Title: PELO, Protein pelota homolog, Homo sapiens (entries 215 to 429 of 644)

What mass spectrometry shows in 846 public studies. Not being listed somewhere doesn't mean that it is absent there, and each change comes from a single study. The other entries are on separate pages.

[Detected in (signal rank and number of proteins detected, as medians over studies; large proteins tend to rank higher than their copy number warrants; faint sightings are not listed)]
- CD4+ T cells; #2900 of 7700 (2 studies, 2700 to 3100)
- MDA-MB-231 cells; #2400 of 5300 (26 studies, middle half 2000 to 2700)
- A673 cells; #2500 of 5900 (2 studies, 1700 to 3300)
- Ramos cells; #2500 of 5500 (4 studies, 2200 to 2900)
- HPAC cells; #2600 of 6100 (1 study)
- A549 cells; #2700 of 6700 (22 studies, middle half 2300 to 3000)
- SCC61 cells; #1900 of 3300 (1 study)
- sperm; #2300 of 5000 (4 studies, 1000 to 2700)
- OVCAR-8 cells; #2600 of 6300 (2 studies, 2400 to 2900)
- hematopoietic stem cells; #2000 of 3500 (1 study)
- H441 cells; #2900 of 7700 (2 studies, 2800 to 3100)
- pericytes (Homo sapiens with Severe acute respiratory syndrome coronavirus 2); #2700 of 6500 (1 study)
- cancer-associated fibroblasts; #2700 of 6700 (2 studies, 2500 to 2900)
- Mono-Mac-6 cells; #2600 of 6000 (1 study)
- bronchoalveolar lavage fluid; #2300 of 4600 (1 study)
- 22Rv1 cells; #2600 of 6000 (5 studies, 1600 to 3400)
- OVCAR-3 cells; #3100 of 8700 (2 studies, 2800 to 3400)
- 293T cells (Homo sapiens with Severe acute respiratory syndrome coronavirus 2); #2900 of 7600 (1 study)
- MEG-01 cells; #2900 of 7300 (2 studies, 2400 to 3300)
- pericytes (Homo sapiens with Human immunodeficiency virus 1 with Severe acute respiratory syndrome coronavirus 2); #2700 of 6500 (1 study)
- A549 cells (Homo sapiens with Influenza A virus); #2800 of 7100 (4 studies, 1900 to 3000)
- MM6 cells; #2600 of 5900 (1 study)
- RD cells; #3000 of 7700 (2 studies, 2900 to 3000)
- peripheral blood leukocytes; #2100 of 4100 (1 study)
- WPMY-1 cells; #1900 of 3100 (1 study)
- skin fibroblasts; #2200 of 4400 (7 studies, 1200 to 2400)
- SEM cells; #3000 of 8100 (1 study)
- NCI-H838 cells; #1900 of 3100 (1 study)
- OECM-1 cells; #2800 of 6700 (1 study)
- umbilical vein endothelial cells; #2500 of 5500 (4 studies, 1600 to 3000)
- imBMEP-A cells; #2000 of 3500 (1 study)
- CD34+ hematopoietic stem/progenitor cells; #2800 of 7000 (1 study)
- SK-N-BE(2)-C cells; #2300 of 4700 (1 study)
- OPM-2 cells; #3100 of 8100 (1 study)
- D283 Med cells; #3300 of 9600 (1 study)
- hippocampus; #2300 of 4700 (2 studies, 2300 to 2400)
- H226 cells; #1900 of 3100 (1 study)
- CaOV3 cells; #2400 of 5000 (1 study)
- dermal microvascular endothelial cells; #2800 of 6700 (2 studies, 2500 to 3000)
- NALM-6 cells; #3100 of 8100 (1 study)
- A431/CCKBR cells; #2000 of 3500 (1 study)
- OE33 cells; #2500 of 5500 (1 study)
- MOLM-13 cells; #3000 of 7600 (2 studies, 2800 to 3200)
- gingival fibroblasts (Homo sapiens with Human alphaherpesvirus 1); #2500 of 5200 (1 study)
- esophagus; #2700 of 6000 (1 study)
- ES-2 cells; #2400 of 4800 (1 study)
- JeKo-1 cells; #2600 of 5500 (1 study)
- anterior lens capsule; #2600 of 5500 (1 study)
- MDA-MB-415 cells; #2200 of 4000 (1 study)
- HT-29 cells; #3000 of 7500 (5 studies, 2000 to 3400)
- neural stem cells; #3200 of 8400 (2 studies, 2800 to 3600)
- prefrontal cortex; #3200 of 8500 (1 study)
- endothelial cells; #2300 of 4300 (1 study)
- MCF-7 cells; #2800 of 6400 (21 studies, middle half 2400 to 3000)
- N/TERT keratinocytes; #2400 of 4700 (1 study)
- THP-1 cells (Homo sapiens with Semliki Forest virus); #2400 of 4900 (1 study)
- HFFF-TERT fibroblasts (Homo sapiens with Human betaherpesvirus 5); #2900 of 7000 (2 studies, 2500 to 3300)
- cervical squamous cell carcinoma cells; #2800 of 6300 (1 study)
- HUVEC; #2800 of 6500 (5 studies, 2500 to 3800)
- LM2 cells; #3000 of 7400 (1 study)
- Ewing sarcoma cells; #3000 of 7300 (1 study)
- neural progenitor cells; #3000 of 7300 (3 studies, 2300 to 3800)
- iPSC-derived neurons; #2900 of 6900 (5 studies, 1900 to 5500)
- EA.hy926 cells; #3100 of 7900 (2 studies, 2100 to 4200)
- fibroblasts (Homo sapiens with human cytomegalovirus); #2900 of 6600 (1 study)
- ACHN cells; #2100 of 3400 (1 study)
- breast; #2700 of 5900 (1 study)
- trophoblast stem cells; #2600 of 5200 (2 studies, 2500 to 2600)
- iPSC-derived neural cells; #3200 of 8300 (1 study)
- WaGa cells (Homo sapiens with Merkel cell polyomavirus); #2300 of 4200 (1 study)
- A375 cells; #2800 of 6100 (11 studies, middle half 2300 to 3300)
- kidney cortex; #2800 of 6200 (1 study)
- SKM-1 cells; #2800 of 6000 (1 study)
- microglia; #3000 of 7200 (1 study)
- VCaP cells; #3000 of 7100 (1 study)
- DLD-1 cells; #2200 of 3800 (9 studies, middle half 1800 to 3000)
- lung tumor; #3000 of 6800 (2 studies, 1900 to 4000)
- keratinocytes; #2300 of 4100 (4 studies, 1500 to 2900)
- AGS cells; #2600 of 5300 (3 studies, 2300 to 2700)
- pancreatic cancer cells; #3000 of 7000 (2 studies, 1900 to 4100)
- exocrine pancreas; #2700 of 5800 (2 studies, 2500 to 3000)
- HCT-15 cells; #2700 of 5400 (1 study)
- BT-474 cells; #2800 of 5800 (4 studies, 2500 to 3000)
- SD-1 cells; #2700 of 5700 (1 study)
- midbrain organoids; #2900 of 6300 (1 study)
- SIG-M5 cells; #2800 of 5800 (1 study)
- cultured adipocytes; #2800 of 6000 (1 study)
- retinal pigment epithelium; #3100 of 7100 (1 study)
- low-grade serous ovarian carcinoma cell lines; #2700 of 5500 (1 study)
- 143B cells; #2500 of 4500 (1 study)
- SW48 cells; #2100 of 3400 (1 study)
- Huh7 cells (Homo sapiens with Severe acute respiratory syndrome coronavirus 2); #2800 of 5900 (2 studies, 2300 to 3300)
- MV4-11 cells; #3000 of 6700 (5 studies, 1400 to 3500)
- SK-MEL-2 cells; #3000 of 6600 (1 study)
- iPSC-derived astrocytes; #3100 of 6900 (2 studies, 2500 to 3600)
- MKL-1 cells (Homo sapiens with Merkel cell polyomavirus); #2300 of 3900 (1 study)
- MEL202 R625G-DEG cells; #3300 of 7900 (1 study)
- skin; #2500 of 4400 (2 studies, 2400 to 2500)
- soleus muscle; #2500 of 4700 (2 studies, 2100 to 2900)
- Tig120 fibroblasts; #2200 of 3500 (1 study)
- MCF10A cells; #3100 of 7200 (5 studies, 1600 to 3600)
- blood; #2200 of 3400 (1 study)
- medulloblastoma tumor; #3400 of 8300 (1 study)
- Ishikawa cells; #2700 of 5400 (2 studies, 2100 to 3400)
- KG-1 cells; #2900 of 6000 (1 study)
- iPSC-derived podocytes; #2200 of 3400 (1 study)
- bone marrow mesenchymal stromal cells; #2900 of 5800 (1 study)
- MM.1S cells; #2800 of 5600 (8 studies, middle half 2700 to 3300)
- LUHMES cells; #2600 of 4700 (2 studies, 2000 to 3200)
- prostate cancer cells; #3400 of 8400 (2 studies, 3100 to 3800)
- RPE1 cells; #2300 of 3800 (4 studies, 1400 to 2800)
- neuroblastoma cells; #2300 of 3800 (1 study)
- cytotrophoblast progenitor cells; #2000 of 2900 (1 study)
- cartilage chondrocytes; #2100 of 3100 (1 study)
- cancer cell lines; #3100 of 6900 (2 studies, 2700 to 3600)
- CD8+ CAR-T cells; #3000 of 6400 (1 study)
- iPSC-derived cardiomyocytes; #3100 of 6500 (3 studies, 1300 to 3700)
- EOL-1 cells; #2900 of 5900 (1 study)
- monocyte-derived macrophages; #2900 of 5700 (1 study)
- ML-2 cells; #2900 of 5800 (1 study)
- cardiac endothelial cells; #3500 of 8400 (1 study)
- HMEC-1 cells; #2200 of 3300 (1 study)
- platelets; #2300 of 3500 (2 studies, 2200 to 2300)
- LP-1 cells; #3400 of 8100 (1 study)
- VL-17A cells; #3000 of 6100 (1 study)
- HMy2.C1R cells; #3400 of 7700 (1 study)
- RPMI-8226 cells; #3000 of 6200 (2 studies, 2600 to 3400)
- mobilized peripheral blood CD34+ cells; #3500 of 8300 (1 study)
- brainstem; #2400 of 4000 (1 study)
- aortic endothelial cells; #3600 of 8600 (1 study)
- iPSC-derived cardiomyocyte differentiation culture; #2500 of 4400 (1 study)
- mammary epithelial and breast cancer cell lines; #2500 of 4300 (1 study)
- MAST109 cells; #3600 of 8700 (1 study)
- PeTa cells; #2300 of 3700 (1 study)
- iPSC-derived midbrain progenitor cells; #3200 of 6700 (1 study)
- metastatic pancreatic ductal adenocarcinoma tumor; #3200 of 7000 (1 study)
- brain endothelial cells; #3600 of 8500 (1 study)
- OCI-AML3 cells; #2800 of 5100 (2 studies, 2500 to 3000)
- TT cells; #3500 of 8100 (1 study)
- Caki-1 cells; #2300 of 3400 (1 study)
- myocardium; #3000 of 6000 (1 study)
- KM12 cells; #2900 of 5500 (2 studies, 2300 to 3500)
- synovial fibroblasts; #3000 of 6000 (1 study)
- Kasumi-1 cells; #2600 of 4500 (3 studies, 2400 to 2800)
- iPSC-derived astrocytes (Homo sapiens with JC polyomavirus); #3400 of 7600 (1 study)
- luminal progenitor cells; #3000 of 5800 (1 study)
- fibroblasts (Homo sapiens with Murine respirovirus); #3300 of 7300 (1 study)
- exocrine pancreas parenchyma; #3000 of 5900 (1 study)
- activated CD4+ T cells; #2300 of 3400 (1 study)
- cortical organoids; #2700 of 4900 (3 studies, 2000 to 3100)
- BT-20 cells; #3000 of 6000 (2 studies, 2300 to 3800)
- RS4;11 cells; #3000 of 5800 (1 study)
- SET-2 cells; #3000 of 5900 (1 study)
- brain; #3100 of 6300 (1 study)
- DU145 cells; #3100 of 6200 (2 studies, 2400 to 3800)
- A1847 cells; #2600 of 4400 (1 study)
- liver sinusoidal endothelial cells; #3200 of 6800 (1 study)
- pancreatic tumor; #3600 of 8200 (2 studies, 3300 to 3800)
- AC16 cells (Homo sapiens with Severe acute respiratory syndrome coronavirus 2); #2600 of 4400 (1 study)
- iPSC-derived neuronal cells; #3400 of 7600 (1 study)
- CD4+ CAR-T cells; #2800 of 5100 (1 study)
- coronary artery endothelial cells; #2700 of 4800 (2 studies, 2200 to 3200)
- left ventricle; #3100 of 6200 (3 studies, 2200 to 3800)
- iPSC-derived cortical neurons; #2900 of 5500 (2 studies, 2000 to 3800)
- valve interstitial cells; #3500 of 7600 (1 study)
- 3D bone model; #2300 of 3300 (1 study)
- right atrium; #2900 of 5200 (2 studies, 2400 to 3400)
- Ewing sarcoma xenograft tumors (Homo sapiens with Mus musculus); #3000 of 5600 (1 study)
- kidney tubulointerstitium; #3300 of 6800 (1 study)
- HPAF-II cells; #2800 of 4900 (1 study)
- A375R cells; #3000 of 5600 (1 study)
- OCI-AML5 cells; #3100 of 5900 (1 study)
- patient-derived tumoroids; #3300 of 6600 (1 study)
- ME-1 cells; #3100 of 5800 (1 study)
- lung; #3800 of 8800 (3 studies, 2800 to 4100)
- KG-1a cells; #3100 of 6000 (1 study)
- kidney endothelial cells; #3700 of 8500 (1 study)
- Caco-2 cells; #3100 of 6000 (4 studies, 1300 to 3200)
- liver endothelial cells; #3700 of 8400 (1 study)
- peripheral blood mononuclear cells; #3200 of 6300 (3 studies, 2900 to 3700)
- Calu-3 cells (Homo sapiens with Severe acute respiratory syndrome coronavirus 2); #3500 of 7400 (3 studies, 2400 to 3900)
- CCRF-CEM cells; #2400 of 3600 (1 study)
- NB4 cells; #3100 of 6000 (1 study)
- H4 neuroglioma cells; #2400 of 3500 (1 study)
- HepG2 cells; #3300 of 6400 (18 studies, middle half 2400 to 3800)
- enteroids; #3200 of 6300 (1 study)
- testis; #3100 of 5700 (1 study)
- UM-UC-3 cells; #2900 of 5200 (1 study)
- lung adenocarcinoma cells; #3400 of 7100 (2 studies, 1900 to 5000)
- temporal cortex; #3000 of 5300 (1 study)
- colon; #2800 of 4800 (3 studies, 2800 to 4300)
- OV231 cells; #3500 of 7200 (1 study)
- melanoma; #3500 of 7400 (2 studies, 2300 to 4800)
- fibroblasts; #3400 of 6800 (5 studies, 2400 to 4400)
- ChiPS4 cells; #2600 of 3900 (1 study)
- AML cells; #3300 of 6300 (2 studies, 2500 to 4100)
- SNU-387 cells; #3300 of 6300 (2 studies, 3200 to 3400)
- lung endothelial cells; #3800 of 8500 (1 study)
- HepAD38 cells; #2700 of 4400 (1 study)
- endothelial colony forming cells; #3800 of 8300 (1 study)
- differentiated neural progenitor cells; #3200 of 5900 (1 study)
- substantia nigra; #3000 of 5000 (2 studies, 2900 to 3000)
- THP-1 macrophages; #3100 of 5500 (4 studies, 2800 to 3400)
- prostate cancer organoids; #3500 of 7100 (1 study)
- germinal vesicle oocytes; #3300 of 6000 (1 study)
- dental pulp stem cells; #2800 of 4400 (1 study)
- TEX cells; #3500 of 6800 (1 study)
- PNT1A cells; #3100 of 5300 (1 study)
- blood outgrowth endothelial cells; #3900 of 8300 (1 study)
- iPSC-derived cardioids; #2900 of 4600 (1 study)
- dentate gyrus; #3000 of 4900 (1 study)
- liver; #3100 of 5100 (5 studies, 3000 to 4700)
- colon organoids; #3700 of 7500 (1 study)
- THP-1 cells; #3300 of 6100 (8 studies, middle half 2900 to 3700)
- perirhinal cortex; #3000 of 4900 (1 study)